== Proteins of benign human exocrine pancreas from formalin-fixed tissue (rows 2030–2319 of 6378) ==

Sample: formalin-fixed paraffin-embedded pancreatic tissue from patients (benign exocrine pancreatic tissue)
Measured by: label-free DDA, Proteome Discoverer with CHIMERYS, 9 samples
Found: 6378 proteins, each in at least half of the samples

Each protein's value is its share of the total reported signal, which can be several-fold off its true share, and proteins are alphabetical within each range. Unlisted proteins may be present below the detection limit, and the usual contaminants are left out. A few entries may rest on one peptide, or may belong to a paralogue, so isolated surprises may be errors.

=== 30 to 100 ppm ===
ATP-binding cassette sub-family D member 3 (ABCD3); Abl interactor 1 (ABI1); Cytosolic acyl coenzyme A thioester hydrolase (ACOT7); Low molecular weight phosphotyrosine protein phosphatase (ACP1); Malonate--CoA ligase ACSF3, mitochondrial (ACSF3); Actin-related protein 10 (ACTR10); Beta-centractin (ACTR1B); Adenylosuccinate synthetase isozyme 2 (ADSS2); Adipocyte enhancer-binding protein 1 (AEBP1); ATPase family gene 2 protein homolog A (AFG2A); Arf-GAP domain and FG repeat-containing protein 1 (AGFG1); Acylglycerol kinase, mitochondrial (AGK); Protein argonaute-1 (AGO1); Protein argonaute-2 (AGO2); Angiotensinogen (AGT).
Activator of 90 kDa heat shock protein ATPase homolog 1 (AHSA1); A-kinase anchor protein 13 (AKAP13); Alpha-methylacyl-CoA racemase (AMACR); AMP deaminase 2 (AMPD2); Ankyrin-2 (ANK2); Anthrax toxin receptor 2 (ANTXR2); Beta-2-glycoprotein 1 (APOH); Putative aquaporin-12B (AQP12B); Brefeldin A-inhibited guanine nucleotide-exchange protein 1 (ARFGEF1); Rho GDP-dissociation inhibitor 2 (ARHGDIB); Rho guanine nucleotide exchange factor 1 (ARHGEF1); ADP-ribosylation factor-like protein 3 (ARL3); Actin-related protein 2/3 complex subunit 5-like protein (ARPC5L); Activating signal cointegrator 1 complex subunit 3 (ASCC3); Ubiquitin-like modifier-activating enzyme ATG7 (ATG7).
Sodium/potassium-transporting ATPase subunit beta-3 (ATP1B3); ATP synthase F(1) complex subunit delta, mitochondrial (ATP5F1D); ATP synthase F(0) complex subunit e, mitochondrial (ATP5ME); ATP synthase peripheral stalk subunit F6, mitochondrial (ATP5PF); V-type proton ATPase subunit d 1 (ATP6V0D1); V-type proton ATPase subunit G 1 (ATP6V1G1); ATP synthase mitochondrial F1 complex assembly factor 2 (ATPAF2); Apoptosis regulator BAX (BAX); Dehydrogenase/reductase SDR family member 6 (BDH2); BolA-like protein 2 (BOLA2); Golgi-resident adenosine 3',5'-bisphosphate 3'-phosphatase (BPNT2); Calcyclin-binding protein (CACYBP); Calcyphosin (CAPS); Caveolae-associated protein 3 (CAVIN3); Coiled-coil domain-containing protein 124 (CCDC124).
Coiled-coil domain-containing protein 25 (CCDC25); Coiled-coil domain-containing protein 9 (CCDC9); CD9 antigen (CD9); CUGBP Elav-like family member 1 (CELF1); Calcium homeostasis endoplasmic reticulum protein (CHERP); Cysteine and histidine-rich domain-containing protein 1 (CHORDC1); CAP-Gly domain-containing linker protein 1 (CLIP1); Clustered mitochondria protein homolog (CLUH); CCHC-type zinc finger nucleic acid binding protein (CNBP); Catechol O-methyltransferase domain-containing protein 1 (COMTD1); COP9 signalosome complex subunit 3 (COPS3); COP9 signalosome complex subunit 7a (COPS7A); Coatomer subunit zeta-1 (COPZ1); Coronin-1C (CORO1C); Adapter molecule crk (CRK).
Dihydropyrimidinase-related protein 1 (CRMP1); Alpha-crystallin B chain (CRYAB); Casein kinase I isoform alpha (CSNK1A1); Cystatin-C (CST3); Beta-catenin-like protein 1 (CTNNBL1); CTP synthase 2 (CTPS2); Cathepsin Z (CTSZ); Cullin-1 (CUL1); Cullin-2 (CUL2); Lanosterol 14-alpha demethylase (CYP51A1); Cysteine-rich and transmembrane domain-containing protein 1 (CYSTM1); m7GpppX diphosphatase (DCPS); Protein DDI1 homolog 2 (DDI2); Derlin-1 (DERL1); Dehydrogenase/reductase SDR family member 7B (DHRS7B).
2-oxoadipate dehydrogenase complex component E1 (DHTKD1); DnaJ homolog subfamily A member 3, mitochondrial (DNAJA3); DnaJ homolog subfamily C member 10 (DNAJC10); DnaJ homolog subfamily C member 8 (DNAJC8); Developmentally-regulated GTP-binding protein 2 (DRG2); Thymidylate kinase (DTYMK); EGF-containing fibulin-like extracellular matrix protein 1 (EFEMP1); Eukaryotic translation initiation factor 4 gamma 3 (EIF4G3); ER membrane protein complex subunit 2 (EMC2); ER membrane protein complex subunit 3 (EMC3); Protein enabled homolog (ENAH); Alpha-endosulfine (ENSA); Eosinophil peroxidase (EPX); Endoplasmic reticulum-Golgi intermediate compartment protein 2 (ERGIC2); Endoplasmic reticulum metallopeptidase 1 (ERMP1).
Persulfide dioxygenase ETHE1, mitochondrial (ETHE1); FAS-associated factor 2 (FAF2); Protein FAM136A (FAM136A); Ferrochelatase, mitochondrial (FECH); Flap endonuclease 1 (FEN1); Fermitin family homolog 1 (FERMT1); Fermitin family homolog 3 (FERMT3); FK506-binding protein 15 (FKBP15); Flotillin-1 (FLOT1); Ketosamine-3-kinase (FN3KRP); Focadhesin (FOCAD); Forkhead box protein K1 (FOXK1); FAD-dependent oxidoreductase domain-containing protein 1 (FOXRED1); Tyrosine-protein kinase FRK (FRK); Ras GTPase-activating protein-binding protein 2 (G3BP2).
UDP-glucose 4-epimerase (GALE); Galactose mutarotase (GALM); PDZ domain-containing protein GIPC1 (GIPC1); Beta-galactosidase (GLB1); Guanine nucleotide-binding protein-like 1 (GNL1); Glucosamine-6-phosphate deaminase 1 (GNPDA1); Glycerophosphocholine phosphodiesterase GPCPD1 (GPCPD1); Growth factor receptor-bound protein 2 (GRB2); Putative GTP-binding protein 6 (GTPBP6); Histone H1.10 (H1-10); GDH/6PGL endoplasmic bifunctional protein (H6PD); Haloacid dehalogenase-like hydrolase domain-containing protein 2 (HDHD2); Heme-binding protein 2 (HEBP2); Huntingtin-interacting protein 1 (HIP1); HLA class I histocompatibility antigen, B alpha chain (HLA-B).
Heat shock factor protein 1 (HSF1); Iron-sulfur cluster assembly factor IBA57, mitochondrial (IBA57); Gamma-interferon-inducible protein 16 (IFI16); Integrin-linked kinase-associated serine/threonine phosphatase 2C (ILKAP); Kelch repeat and BTB domain-containing protein 11 (KBTBD11); Alpha-ketoglutarate dehydrogenase component 4 (KGD4); Sickle tail protein homolog (KIAA1217); Kinesin-like protein KIF13B (KIF13B); Dolichyl-diphosphooligosaccharide--protein glycosyltransferase subunit KCP2 (KRTCAP2); Kynurenine--oxoglutarate transaminase 3 (KYAT3); Lysosome-associated membrane glycoprotein 1 (LAMP1); LanC-like protein 2 (LANCL2); Probable D-lactate dehydrogenase, mitochondrial (LDHD); Galectin-3-binding protein (LGALS3BP); Leucine-rich repeat flightless-interacting protein 1 (LRRFIP1).
U6 snRNA-associated Sm-like protein LSm3 (LSM3); U6 snRNA-associated Sm-like protein LSm4 (LSM4); U6 snRNA-associated Sm-like protein LSm6 (LSM6); ADP-ribose glycohydrolase MACROD2 (MACROD2); Protein mago nashi homolog 2 (MAGOHB); Microtubule-associated serine/threonine-protein kinase 3 (MAST3); Methylmalonyl-CoA epimerase, mitochondrial (MCEE); Mapk-regulated corepressor-interacting protein 1 (MCRIP1); Midasin (MDN1); NADP-dependent malic enzyme (ME1); Microfibrillar-associated protein 2 (MFAP2); Lactadherin (MFGE8); Alpha-1,6-mannosyl-glycoprotein 2-beta-N-acetylglucosaminyltransferase (MGAT2); MICAL-like protein 1 (MICALL1); Protein MIX23 (MIX23).
Malonyl-CoA decarboxylase, mitochondrial (MLYCD); Protein MON2 homolog (MON2); Double-strand break repair protein MRE11 (MRE11); Methylthioribose-1-phosphate isomerase (MRI1); Small ribosomal subunit protein mS27 (MRPS27); Small ribosomal subunit protein mS31 (MRPS31); NADH-ubiquinone oxidoreductase chain 1 (MT-ND1); Myotubularin-related protein 12 (MTMR12); Exosome RNA helicase MTR4 (MTREX); Metaxin-1 (MTX1); Myeloid-derived growth factor (MYDGF); Unconventional myosin-XVIIIa (MYO18A); Unconventional myosin-Vc (MYO5C); Glutamine-dependent NAD(+) synthetase (NADSYN1); Nucleosome assembly protein 1-like 1 (NAP1L1).
Gamma-soluble NSF attachment protein (NAPG); NADH dehydrogenase [ubiquinone] 1 beta subcomplex subunit 8, mitochondrial (NDUFB8); Protein NEDD1 (NEDD1); Ribosome quality control complex subunit NEMF (NEMF); Merlin (NF2); Nuclear factor 1 C-type (NFIC); Nephronectin (NPNT); GTPase NRas (NRAS); Cytosolic purine 5'-nucleotidase (NT5C2); Diphosphoinositol polyphosphate phosphohydrolase 2 (NUDT4); Nuclear pore complex protein Nup98-Nup96 (NUP98); Nucleoredoxin (NXN); Optic atrophy 3 protein (OPA3); tRNA N6-adenosine threonylcarbamoyltransferase (OSGEP); Immunoglobulin alpha-2 heavy chain (P0DOX2).
4'-phosphopantetheine phosphatase (PANK4); Alpha-parvin (PARVA); PEST proteolytic signal-containing nuclear protein (PCNP); ProSAAS (PCSK1N); Pyruvate dehydrogenase phosphatase regulatory subunit, mitochondrial (PDPR); Protein pelota homolog (PELO); Proline-, glutamic acid- and leucine-rich protein 1 (PELP1); Peroxisomal membrane protein 11B (PEX11B); Prefoldin subunit 6 (PFDN6); Phosphatidylinositol 4-phosphate 5-kinase type-1 gamma (PIP5K1C); Phosphatidylinositol transfer protein alpha isoform (PITPNA); PI-PLC X domain-containing protein 3 (PLCXD3); Perilipin-1 (PLIN1); Bifunctional polynucleotide phosphatase/kinase (PNKP); Pinin (PNN).
DNA-directed RNA polymerase II subunit RPB3 (POLR2C); Serum paraoxonase/lactonase 3 (PON3); Protein phosphatase 1A (PPM1A); Protoporphyrinogen oxidase (PPOX); 5'-AMP-activated protein kinase catalytic subunit alpha-1 (PRKAA1); cAMP-dependent protein kinase catalytic subunit alpha (PRKACA); U4/U6 small nuclear ribonucleoprotein Prp31 (PRPF31); Peripherin (PRPH); Phosphoribosyl pyrophosphate synthase-associated protein 1 (PRPSAP1); Phosphoserine phosphatase (PSPH); Prostaglandin E synthase 2 (PTGES2); Tyrosine-protein phosphatase non-receptor type 13 (PTPN13); Putative peptidyl-tRNA hydrolase PTRHD1 (PTRHD1); Pumilio homolog 2 (PUM2); Pyrroline-5-carboxylate reductase 3 (PYCR3).
Partner of Y14 and mago (PYM1); Ras-related protein Rab-21 (RAB21); Ras-related protein Rab-27B (RAB27B); Geranylgeranyl transferase type-2 subunit alpha (RABGGTA); Ankycorbin (RAI14); Ran GTPase-activating protein 1 (RANGAP1); Serine hydrolase RBBP9 (RBBP9); RNA-binding protein 8A (RBM8A); GTP-binding protein Rheb (RHEB); Rho-related GTP-binding protein RhoG (RHOG); E3 ubiquitin-protein ligase BRE1B (RNF40); Replication protein A 70 kDa DNA-binding subunit (RPA1); Small COPII coat GTPase SAR1A (SAR1A); SAP domain-containing ribonucleoprotein (SARNP); Secretory carrier-associated membrane protein 3 (SCAMP3).
Protein scribble homolog (SCRIB); Protein transport protein Sec61 subunit gamma (SEC61G); Selenoprotein H (SELENOH); Selenide, water dikinase 1 (SEPHS1); Sideroflexin-2 (SFXN2); Endophilin-A2 (SH3GL1); Adenosine 3'-phospho 5'-phosphosulfate transporter 1 (SLC35B2); SWI/SNF-related matrix-associated actin-dependent regulator of chromatin subfamily A member 5 (SMARCA5); Sphingomyelin phosphodiesterase (SMPD1); U5 small nuclear ribonucleoprotein 40 kDa protein (SNRNP40); SPATS2-like protein (SPATS2L); Proto-oncogene tyrosine-protein kinase Src (SRC); Serine/arginine-rich splicing factor 4 (SRSF4); STAM-binding protein (STAMBP); Syntaxin-2 (STX2).
Syntaxin-binding protein 1 (STXBP1); Transcription elongation factor SPT5 (SUPT5H); Synaptophysin-like protein 1 (SYPL1); Synaptotagmin-17 (SYT17); TBC1 domain family member 17 (TBC1D17); Tubulin-folding cofactor B (TBCB); Calcineurin B homologous protein 3 (TESC); THO complex subunit 1 (THOC1); THO complex subunit 2 (THOC2); THUMP domain-containing protein 1 (THUMPD1); Thymocyte nuclear protein 1 (THYN1); Mitochondrial import inner membrane translocase subunit Tim13 (TIMM13); Transmembrane emp24 domain-containing protein 1 (TMED1); Tenascin-X (TNXB); Torsin-1A-interacting protein 1 (TOR1AIP1).
Tumor protein D53 (TPD52L1); Trafficking protein particle complex subunit 11 (TRAPPC11); Thyroid receptor-interacting protein 6 (TRIP6); Tubulin beta-3 chain (TUBB3); Tubulin gamma-1 chain (TUBG1); Twinfilin-2 (TWF2); NEDD8-activating enzyme E1 catalytic subunit (UBA3); Ubiquitin-associated protein 2-like (UBAP2L); Ubiquitin-conjugating enzyme E2 K (UBE2K); Ubiquitin-like domain-containing CTD phosphatase 1 (UBLCP1); Ubiquilin-1 (UBQLN1); UBX domain-containing protein 6 (UBXN6); UBX domain-containing protein 7 (UBXN7); Ubiquitin recognition factor in ER-associated degradation protein 1 (UFD1); Ubiquitin carboxyl-terminal hydrolase 48 (USP48).
Protein VAC14 homolog (VAC14); Vesicle-associated membrane protein 8 (VAMP8); Vitamin K epoxide reductase complex subunit 1-like protein 1 (VKORC1L1); Vacuolar protein sorting-associated protein 11 homolog (VPS11); Vacuolar protein sorting-associated protein 18 homolog (VPS18); Vacuolar protein sorting-associated protein 45 (VPS45); Vacuolar protein sorting-associated protein 51 homolog (VPS51); von Willebrand factor A domain-containing protein 5A (VWA5A); WD repeat-containing protein 18 (WDR18); ATPase WRNIP1 (WRNIP1); ATP-dependent zinc metalloprotease YME1L1 (YME1L1); Zinc finger CCCH domain-containing protein 15 (ZC3H15); DBIRD complex subunit ZNF326 (ZNF326); Centromere/kinetochore protein zw10 homolog (ZW10); Zinc finger ZZ-type and EF-hand domain-containing protein 1 (ZZEF1).

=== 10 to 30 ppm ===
Cytochrome b-245 chaperone 1 (CYBC1); Drebrin (DBN1); Protein FAM98A (FAM98A); Flotillin-2 (FLOT2); Lysophosphatidylcholine acyltransferase 2 (LPCAT2).